**SM 38:4**

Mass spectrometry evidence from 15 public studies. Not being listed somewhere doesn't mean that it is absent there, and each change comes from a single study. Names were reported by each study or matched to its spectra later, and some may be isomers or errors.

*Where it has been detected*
blood plasma (Homo sapiens) | 6 studies
blood serum (Homo sapiens) | 3 studies
pancreatic cyst fluid (Homo sapiens) | 1 study
dorsal root ganglion (Mus musculus) | 1 study
sciatic nerve (Mus musculus) | 1 study
blood plasma (Mus musculus) | 1 study
macrophages (Mus musculus) | 1 study
kidney (Mus musculus) | 1 study
blood plasma (Rattus norvegicus) | 1 study
supraspinatus muscle (Rattus norvegicus) | 1 study

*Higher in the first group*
blood plasma of mice | db/db diabetic vs db/m control | 2x (n=5)
blood plasma of male C57BL/6 mice | high-fat diet vs control diet, at 16 weeks | 4x (n=10)
blood plasma of male C57BL/6 mice | high-fat diet vs control diet, at 24 weeks | 5.4x (n=8)

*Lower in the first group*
blood plasma of male C57BL/6 mice | diet reversal to 10% fat vs continued high-fat diet, at 24 weeks | 3.4x (n=8)
blood plasma of male C57BL/6 mice | diet reversal to 10% fat vs continued high-fat diet, both with streptozotocin, at 24 weeks | 3.1x (n=9)
left supraspinatus muscle of rats | 30 days after rotator cuff tear vs before tear | 3x (n=5)
left supraspinatus muscle of rats | 60 days after rotator cuff tear vs before tear | 1.8x (n=5)